**Daphnia magna APZ42_022053 (Intron-binding protein aquarius)**

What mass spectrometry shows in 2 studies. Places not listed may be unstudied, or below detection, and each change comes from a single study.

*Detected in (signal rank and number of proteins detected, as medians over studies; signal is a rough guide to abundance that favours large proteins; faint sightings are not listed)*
- whole organism: #1400 of 2300 (1 study)
- gut: #2200 of 5000 (1 study)
- whole body: #2200 of 4400 (1 study)